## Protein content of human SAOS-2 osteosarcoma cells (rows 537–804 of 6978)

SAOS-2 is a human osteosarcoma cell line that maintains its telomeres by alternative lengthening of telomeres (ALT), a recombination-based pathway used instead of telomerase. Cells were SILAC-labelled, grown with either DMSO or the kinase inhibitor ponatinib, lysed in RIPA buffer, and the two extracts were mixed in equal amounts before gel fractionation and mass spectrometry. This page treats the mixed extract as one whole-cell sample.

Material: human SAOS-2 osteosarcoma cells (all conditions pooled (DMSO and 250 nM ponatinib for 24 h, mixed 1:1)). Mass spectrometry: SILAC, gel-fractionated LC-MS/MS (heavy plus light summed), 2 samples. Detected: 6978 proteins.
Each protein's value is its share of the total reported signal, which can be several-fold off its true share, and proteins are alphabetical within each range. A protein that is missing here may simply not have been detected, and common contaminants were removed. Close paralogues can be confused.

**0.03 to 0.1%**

| Symbol | Protein id | Protein |
| --- | --- | --- |
| ABCD3 | P28288 | ATP-binding cassette sub-family D member 3 |
| ABHD12 | Q8N2K0 | Lysophosphatidylserine lipase ABHD12 |
| ACACA | Q13085 | Acetyl-CoA carboxylase 1 |
| ACAD9 | Q9H845 | Complex I assembly factor ACAD9, mitochondrial |
| ACADVL | P49748 | Very long-chain specific acyl-CoA dehydrogenase, mitochondrial |
| ACSL3 | O95573 | Fatty acid CoA ligase Acsl3 |
| AHSA1 | O95433 | Activator of 90 kDa heat shock protein ATPase homolog 1 |
| AK2 | P54819 | Adenylate kinase 2, mitochondrial |
| AKAP12 | Q02952 | A-kinase anchor protein 12 |
| ALCAM | Q13740 | CD166 antigen |
| ALPL | P05186 | Alkaline phosphatase, tissue-nonspecific isozyme |
| ANP32A | P39687 | Acidic leucine-rich nuclear phosphoprotein 32 family member A |
| ANXA7 | P20073 | Annexin A7 |
| AP1G1 | O43747 | AP-1 complex subunit gamma-1 |
| APEH | P13798 | Acylamino-acid-releasing enzyme |
| ARF4 | P18085 | ADP-ribosylation factor 4 |
| ARPC1B | O15143 | Actin-related protein 2/3 complex subunit 1B |
| ATL3 | Q6DD88 | Atlastin-3 |
| ATP5PB | P24539 | ATP synthase peripheral stalk subunit b, mitochondrial |
| ATP5PD | O75947 | ATP synthase peripheral stalk subunit d, mitochondrial |
| BZW1 | Q7L1Q6 | eIF5-mimic protein 2 |
| CALM2 | E7EMB3 | Calmodulin |
| CAVIN1 | Q6NZI2 | Caveolae-associated protein 1 |
| CBS | P35520 | Cystathionine beta-synthase |
| CD2AP | Q9Y5K6 | CD2-associated protein |
| CDC37 | Q16543 | Hsp90 co-chaperone Cdc37 |
| CNOT1 | A5YKK6 | CCR4-NOT transcription complex subunit 1 |
| COL12A1 | Q99715 | Collagen alpha-1(XII) chain |
| COPG2 | Q9UBF2 | Coatomer subunit gamma-2 |
| CPNE1 | Q99829 | Copine-1 |
| CSTB | P04080 | Cystatin-B |
| CTNNB1 | P35222 | Catenin beta-1 |
| CTNND1 | O60716 | Catenin delta-1 |
| CYC1 | P08574 | Cytochrome c1, heme protein, mitochondrial |
| DBN1 | Q16643 | Drebrin |
| DCXR | Q7Z4W1 | L-xylulose reductase |
| DDAH1 | O94760 | N(G),N(G)-dimethylarginine dimethylaminohydrolase 1 |
| DDX6 | P26196 | Probable ATP-dependent RNA helicase DDX6 |
| DEK | P35659 | Protein DEK |
| DHCR24 | Q15392 | Delta(24)-sterol reductase |
| DOCK7 | Q96N67 | Dedicator of cytokinesis protein 7 |
| DPP3 | Q9NY33 | Dipeptidyl peptidase 3 |
| DTYMK | P23919 | Thymidylate kinase |
| DYNC1I2 | Q13409 | Cytoplasmic dynein 1 intermediate chain 2 |
| DYNC1LI1 | Q9Y6G9 | Cytoplasmic dynein 1 light intermediate chain 1 |
| DYNC1LI2 | O43237 | Cytoplasmic dynein 1 light intermediate chain 2 |
| ECH1 | Q13011 | Delta(3,5)-Delta(2,4)-dienoyl-CoA isomerase, mitochondrial |
| ECHS1 | P30084 | Enoyl-CoA hydratase, mitochondrial |
| EEF1A2 | Q05639 | Elongation factor 1-alpha 2 |
| EFHD2 | Q96C19 | EF-hand domain-containing protein D2 |
| EHD1 | Q9H4M9 | EH domain-containing protein 1 |
| EHD2 | Q9NZN4 | EH domain-containing protein 2 |
| EHD4 | Q9H223 | EH domain-containing protein 4 |
| EIF3I | Q13347 | Eukaryotic translation initiation factor 3 subunit I |
| EIF4A2 | Q14240 | Eukaryotic initiation factor 4A-II |
| EIF4H | Q15056 | Eukaryotic translation initiation factor 4H |
| EIF5 | P55010 | Eukaryotic translation initiation factor 5 |
| ELOB | Q15370 | Elongin-B |
| ELOC | Q15369 | Elongin-C |
| EMD | P50402 | Emerin |
| EML4 | Q9HC35 | Echinoderm microtubule-associated protein-like 4 |
| EPHX1 | P07099 | Epoxide hydrolase 1 |
| FAM50A | Q14320 | Protein FAM50A |
| FKBP3 | Q00688 | Peptidyl-prolyl cis-trans isomerase FKBP3 |
| GLMN | Q92990 | Glomulin |
| GNS | P15586 | N-acetylglucosamine-6-sulfatase |
| GOLGB1 | Q14789 | Golgin subfamily B member 1 |
| GPD2 | P43304 | Glycerol-3-phosphate dehydrogenase, mitochondrial |
| GRB2 | P62993 | Growth factor receptor-bound protein 2 |
| GSPT1/GSPT2 | P15170 | Eukaryotic peptide chain release factor GTP-binding subunit ERF3A |
| HADH | Q16836 | Hydroxyacyl-coenzyme A dehydrogenase, mitochondrial |
| HARS1 | P12081 | Histidine--tRNA ligase, cytoplasmic |
| HDGF | P51858 | Hepatoma-derived growth factor |
| HEXB | P07686 | Beta-hexosaminidase subunit beta |
| HGS | O14964 | Hepatocyte growth factor-regulated tyrosine kinase substrate |
| HK1 | P19367 | Hexokinase-1 |
| HMGB2 | P26583 | High mobility group protein B2 |
| HNRNPD | Q14103 | Heterogeneous nuclear ribonucleoprotein D0 |
| HNRNPH1 | P31943 | Heterogeneous nuclear ribonucleoprotein H |
| HNRNPL | P14866 | Heterogeneous nuclear ribonucleoprotein L |
| HNRNPUL2 | Q1KMD3 | Heterogeneous nuclear ribonucleoprotein U-like protein 2 |
| HPRT1 | P00492 | Hypoxanthine-guanine phosphoribosyltransferase |
| ILF2 | Q12905 | Interleukin enhancer-binding factor 2 |
| ISG15 | P05161 | Ubiquitin-like protein ISG15 |
| ITGAV | P06756 | Integrin alpha-V |
| KPNA4 | O00629 | Importin subunit alpha-3 |
| LASP1 | Q14847 | LIM and SH3 domain protein 1 |
| LETM1 | O95202 | Mitochondrial proton/calcium exchanger protein |
| LMNB2 | Q03252 | Lamin-B2 |
| LRP1 | Q07954 | Prolow-density lipoprotein receptor-related protein 1 |
| LRPPRC | P42704 | Leucine-rich PPR motif-containing protein, mitochondrial |
| LUZP1 | Q86V48 | Leucine zipper protein 1 |
| MANF | P55145 | Mesencephalic astrocyte-derived neurotrophic factor |
| ME2 | P23368 | NAD-dependent malic enzyme, mitochondrial |
| MOV10 | Q9HCE1 | Helicase MOV-10 |
| MTA2 | O94776 | Metastasis-associated protein MTA2 |
| MTAP | Q13126 | S-methyl-5'-thioadenosine phosphorylase |
| MTOR | P42345 | Serine/threonine-protein kinase mTOR |
| MYL9 | P24844 | Myosin regulatory light polypeptide 9 |
| NAGK | Q9UJ70 | N-acetyl-D-glucosamine kinase |
| NCAPD2 | Q15021 | Condensin complex subunit 1 |
| NCBP1 | Q09161 | Nuclear cap-binding protein subunit 1 |
| NCKAP1 | Q9Y2A7 | Nck-associated protein 1 |
| NCLN | Q969V3 | BOS complex subunit NCLN |
| NDUFS1 | P28331 | NADH-ubiquinone oxidoreductase 75 kDa subunit, mitochondrial |
| NNMT | P40261 | Nicotinamide N-methyltransferase |
| NRBP1 | Q9UHY1 | Nuclear receptor-binding protein |
| NRDC | O43847 | Nardilysin |
| NUP155 | O75694 | Nuclear pore complex protein Nup155 |
| NUP205 | Q92621 | Nuclear pore complex protein Nup205 |
| NUP93 | Q8N1F7 | Nuclear pore complex protein Nup93 |
| OXSR1 | O95747 | Serine/threonine-protein kinase OSR1 |
| PACSIN2 | Q9UNF0 | Protein kinase C and casein kinase substrate in neurons protein 2 |
| PAK2 | Q13177 | Serine/threonine-protein kinase PAK 2 |
| PCMT1 | P22061 | Protein-L-isoaspartate(D-aspartate) O-methyltransferase |
| PDLIM4 | P50479 | PDZ and LIM domain protein 4 |
| PDLIM7 | Q9NR12 | PDZ and LIM domain protein 7 |
| PEA15 | Q15121 | Astrocytic phosphoprotein PEA-15 |
| PFAS | O15067 | Phosphoribosylformylglycinamidine synthase |
| PFKM | P08237 | ATP-dependent 6-phosphofructokinase, muscle type |
| PGLS | O95336 | 6-phosphogluconolactonase |
| PGM3 | O95394 | Phosphoacetylglucosamine mutase |
| PIGS | Q96S52 | GPI-anchor transamidase component PIGS |
| PLIN3 | O60664 | Perilipin-3 |
| PNP | P00491 | Purine nucleoside phosphorylase |
| PON2 | Q15165 | Serum paraoxonase/arylesterase 2 |
| PPME1 | Q9Y570 | Protein phosphatase methylesterase 1 |
| PSMA2 | P25787 | Proteasome subunit alpha type-2 |
| PSMA3 | P25788 | Proteasome subunit alpha type-3 |
| PSMB6 | P28072 | Proteasome subunit beta type-6 |
| PSMB7 | Q99436 | Proteasome subunit beta type-7 |
| PSMC3 | P17980 | 26S proteasome regulatory subunit 6A |
| PSMC6 | P62333 | 26S proteasome regulatory subunit 10B |
| PSMD6 | Q15008 | 26S proteasome non-ATPase regulatory subunit 6 |
| PSMD7 | P51665 | 26S proteasome non-ATPase regulatory subunit 7 |
| PTBP2 | Q9UKA9 | Polypyrimidine tract-binding protein 2 |
| PTPN1 | P18031 | Tyrosine-protein phosphatase non-receptor type 1 |
| PYCR1 | P32322 | Pyrroline-5-carboxylate reductase 1, mitochondrial |
| RBM8A | Q9Y5S9 | RNA-binding protein 8A |
| RCN1 | Q15293 | Reticulocalbin-1 |
| RDX | P35241 | Radixin |
| RECQL | P46063 | ATP-dependent DNA helicase Q1 |
| RNH1 | P13489 | Ribonuclease inhibitor |
| RPA1 | P27694 | Replication protein A 70 kDa DNA-binding subunit |
| RPL17 | P18621 | Large ribosomal subunit protein uL22 |
| RPL24 | P83731 | Large ribosomal subunit protein eL24 |
| RPL27A | P46776 | Large ribosomal subunit protein uL15 |
| RPL32 | P62910 | Large ribosomal subunit protein eL32 |
| RPL35 | P42766 | Large ribosomal subunit protein uL29 |
| RPL36 | Q9Y3U8 | Large ribosomal subunit protein eL36 |
| RPLP2 | P05387 | Large ribosomal subunit protein P2 |
| RPS15 | P62841 | Small ribosomal subunit protein uS19 |
| RPS26/RPS26P11 | P62854 | Small ribosomal subunit protein eS26 |
| RRM2 | P31350 | Ribonucleoside-diphosphate reductase subunit M2 |
| SAE1 | Q9UBE0 | SUMO-activating enzyme subunit 1 |
| SBDS | Q9Y3A5 | Ribosome maturation protein SBDS |
| SCARB2 | Q14108 | Lysosome membrane protein 2 |
| SEC22B | O75396 | Vesicle-trafficking protein SEC22b |
| SEC24C | P53992 | Protein transport protein Sec24C |
| SEC63 | Q9UGP8 | Translocation protein SEC63 homolog |
| SEPTIN11 | Q9NVA2 | Septin-11 |
| SF3A3 | Q12874 | Splicing factor 3A subunit 3 |
| SFN | P31947 | 14-3-3 protein sigma |
| SLC1A5 | Q15758 | Neutral amino acid transporter B(0) |
| SLC25A1 | P53007 | Tricarboxylate transport protein, mitochondrial |
| SLC25A5 | P05141 | ADP/ATP translocase 2 |
| SMC3 | Q9UQE7 | Structural maintenance of chromosomes protein 3 |
| SNRPD1 | P62314 | Small nuclear ribonucleoprotein Sm D1 |
| SNRPD2 | P62316 | Small nuclear ribonucleoprotein Sm D2 |
| SNX3 | O60493 | Sorting nexin-3 |
| SNX4 | O95219 | Sorting nexin-4 |
| SPCS2 | Q15005 | Signal peptidase complex subunit 2 |
| SRI | P30626 | Sorcin |
| SRP72 | O76094 | Signal recognition particle subunit SRP72 |
| SRRT | Q9BXP5 | Serrate RNA effector molecule homolog |
| SRSF1 | Q07955 | Serine/arginine-rich splicing factor 1 |
| SSBP1 | Q04837 | Single-stranded DNA-binding protein, mitochondrial |
| STEAP3 | Q658P3 | Metalloreductase STEAP3 |
| STMN1 | P16949 | Stathmin |
| SUB1 | P53999 | Activated RNA polymerase II transcriptional coactivator p15 |
| SURF4 | O15260 | Surfeit locus protein 4 |
| TBCA | O75347 | Tubulin-specific chaperone A |
| TECR | Q9NZ01 | Very-long-chain enoyl-CoA reductase |
| THRAP3 | Q9Y2W1 | Thyroid hormone receptor-associated protein 3 |
| TMEM214 | Q6NUQ4 | Transmembrane protein 214 |
| TMX1 | Q9H3N1 | Thioredoxin-related transmembrane protein 1 |
| TMX3 | Q96JJ7 | Protein disulfide-isomerase TMX3 |
| TNPO3 | Q9Y5L0 | Transportin-3 |
| UBE2I | P63279 | SUMO-conjugating enzyme UBC9 |
| UBE2L3 | P68036 | Ubiquitin-conjugating enzyme E2 L3 |
| UBE2O | Q9C0C9 | (E3-independent) E2 ubiquitin-conjugating enzyme |
| UFL1 | O94874 | E3 UFM1-protein ligase 1 |
| UGGT1 | Q9NYU2 | UDP-glucose:glycoprotein glucosyltransferase 1 |
| USO1 | O60763 | General vesicular transport factor p115 |
| USP7 | Q93009 | Ubiquitin carboxyl-terminal hydrolase 7 |
| VAT1 | Q99536 | Synaptic vesicle membrane protein VAT-1 homolog |
| VDAC1 | P21796 | Non-selective voltage-gated ion channel VDAC1 |
| WARS1 | P23381 | Tryptophan--tRNA ligase, cytoplasmic |
| XPO5 | Q9HAV4 | Exportin-5 |
| YWHAH | Q04917 | 14-3-3 protein eta |

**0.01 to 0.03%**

| Gene name | Accession | Description |
| --- | --- | --- |
| AIFM1 | O95831 | Apoptosis-inducing factor 1, mitochondrial |
| ALDOC | P09972 | Fructose-bisphosphate aldolase C |
| AP3B1 | O00203 | AP-3 complex subunit beta-1 |
| ARHGAP1 | Q07960 | Rho GTPase-activating protein 1 |
| ATRIP | Q8WXE1 | ATR-interacting protein |
| BAG2 | O95816 | BAG family molecular chaperone regulator 2 |
| BLVRA | P53004 | Biliverdin reductase A |
| C1QBP | Q07021 | Complement component 1 Q subcomponent-binding protein, mitochondrial |
| CAPRIN1 | Q14444 | Caprin-1 |
| CAPZA2 | P47755 | F-actin-capping protein subunit alpha-2 |
| CDK1 | P06493 | Cyclin-dependent kinase 1 |
| COPE | O14579 | Coatomer subunit epsilon |
| COPS4 | Q9BT78 | COP9 signalosome complex subunit 4 |
| CORO1C | Q9ULV4 | Coronin-1C |
| CPSF6 | Q16630 | Cleavage and polyadenylation specificity factor subunit 6 |
| DIAPH1 | O60610 | Protein diaphanous homolog 1 |
| DIS3 | Q9Y2L1 | Exosome complex exonuclease RRP44 |
| EIF4B | P23588 | Eukaryotic translation initiation factor 4B |
| EIF5B | O60841 | Eukaryotic translation initiation factor 5B |
| ELAC2 | Q9BQ52 | Zinc phosphodiesterase ELAC protein 2 |
| ELAVL1 | Q15717 | ELAV-like protein 1 |
| EMC1 | Q8N766 | ER membrane protein complex subunit 1 |
| ESD | P10768 | S-formylglutathione hydrolase |
| FEN1 | P39748 | Flap endonuclease 1 |
| GAA | P10253 | Lysosomal alpha-glucosidase |
| GBF1 | Q92538 | Golgi-specific brefeldin A-resistance guanine nucleotide exchange factor 1 |
| GBP2 | P32456 | Guanylate-binding protein 2 |
| GLRX3 | O76003 | Glutaredoxin-3 |
| GPS1 | Q13098 | COP9 signalosome complex subunit 1 |
| GRIPAP1 | Q4V328 | GRIP1-associated protein 1 |
| HACD3 | Q9P035 | Very-long-chain (3R)-3-hydroxyacyl-CoA dehydratase 3 |
| HP1BP3 | Q5SSJ5 | Heterochromatin protein 1-binding protein 3 |
| IARS2 | Q9NSE4 | Isoleucine--tRNA ligase, mitochondrial |
| ITGA5 | P08648 | Integrin alpha-5 |
| LRRC40 | Q9H9A6 | Leucine-rich repeat-containing protein 40 |
| MAPK1 | P28482 | Mitogen-activated protein kinase 1 |
| MAT2A | P31153 | S-adenosylmethionine synthase isoform type-2 |
| MID1 | O15344 | E3 ubiquitin-protein ligase Midline-1 |
| MTHFD2 | P13995 | Bifunctional methylenetetrahydrofolate dehydrogenase/cyclohydrolase, mitochondrial |
| NUP210 | Q8TEM1 | Nuclear pore membrane glycoprotein 210 |
| NUTF2 | P61970 | Nuclear transport factor 2 |
| OGDH | Q02218 | 2-oxoglutarate dehydrogenase complex component E1 |
| PDIA5 | Q14554 | Protein disulfide-isomerase A5 |
| PDLIM5 | Q96HC4 | PDZ and LIM domain protein 5 |
| PDS5A | Q29RF7 | Sister chromatid cohesion protein PDS5 homolog A |
| PIGT | Q969N2 | GPI-anchor transamidase component PIGT |
| PKN2 | Q16513 | Serine/threonine-protein kinase N2 |
| POFUT2 | Q9Y2G5 | GDP-fucose protein O-fucosyltransferase 2 |
| PRKAR1A | P10644 | cAMP-dependent protein kinase type I-alpha regulatory subunit |
| RAB21 | Q9UL25 | Ras-related protein Rab-21 |
| RO60 | P10155 | RNA-binding protein RO60 |
| RPL21 | P46778 | Large ribosomal subunit protein eL21 |
| RTRAF | Q9Y224 | RNA transcription, translation and transport factor protein |
| SLC25A11 | Q02978 | Mitochondrial 2-oxoglutarate/malate carrier protein |
| SLC25A24 | Q6NUK1 | Mitochondrial adenyl nucleotide antiporter SLC25A24 |
| SNRPA1 | P09661 | U2 small nuclear ribonucleoprotein A' |
| SRPRB | Q9Y5M8 | Signal recognition particle receptor subunit beta |
| SRSF2 | Q01130 | Serine/arginine-rich splicing factor 2 |
| STRN | O43815 | Striatin |
| TBCB | Q99426 | Tubulin-folding cofactor B |
| TJP2 | Q9UDY2 | Tight junction protein 2 |
| TMEM43 | Q9BTV4 | Transmembrane protein 43 |
| TRAP1 | Q12931 | Heat shock protein 75 kDa, mitochondrial |
| TRIP6 | Q15654 | Thyroid receptor-interacting protein 6 |
| TTLL12 | Q14166 | Tubulin--tyrosine ligase-like protein 12 |
| UBE2M | P61081 | NEDD8-conjugating enzyme Ubc12 |
| UMPS | P11172 | Uridine 5'-monophosphate synthase |
| UQCRC2 | P22695 | Cytochrome b-c1 complex subunit 2, mitochondrial |